== Equus caballus CDK4, cyclin-dependent kinase 4 [ENSECAP00000022611] ==

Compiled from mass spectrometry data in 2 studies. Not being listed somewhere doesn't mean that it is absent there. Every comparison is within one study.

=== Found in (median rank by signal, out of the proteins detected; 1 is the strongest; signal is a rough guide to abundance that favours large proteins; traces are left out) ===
  superficial digital flexor tendon  #2500 of 4600 (1 study)
  common digital extensor tendon  #2600 of 3800 (1 study)
  right atrium  #2900 of 4800 (1 study)
  left ventricle  #3000 of 4500 (1 study)
  right ventricle  #3100 of 4600 (1 study)
  left atrium  #3100 of 4500 (1 study)